V5H5D1, Putative secreted protein, Ixodes ricinus

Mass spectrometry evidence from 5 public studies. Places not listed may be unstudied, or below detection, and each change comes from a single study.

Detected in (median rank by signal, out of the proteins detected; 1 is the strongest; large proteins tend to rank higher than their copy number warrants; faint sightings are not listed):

  eggs	rank 7 of 210 (1 study)
  hemocytes	rank 9 of 220 (1 study)
  midgut	rank 32 of 310 (2 studies, 6 to 57)

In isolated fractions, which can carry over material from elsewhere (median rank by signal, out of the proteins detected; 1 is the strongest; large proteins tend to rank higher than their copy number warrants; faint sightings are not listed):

  saliva (Ixodes ricinus with Mus musculus)	rank 2 of 77 (1 study)
  hemolymph plasma, blood plasma	rank 29 of 310 (1 study)

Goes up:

  midgut of adult female Ixodes ricinus ticks | 1 day of feeding vs unfed | 3.8× (n=3)
  midgut of adult female Ixodes ricinus ticks | 5 days of feeding vs unfed | 13× (n=3)
  midgut of adult female Ixodes ricinus ticks | 4 days after detachment vs unfed | 250× (n=3)
  midgut of adult female Ixodes ricinus ticks | 6 days after detachment vs unfed | 310× (n=3)
  midgut of adult female Ixodes ricinus ticks | 11 days after detachment vs unfed | 79× (n=3)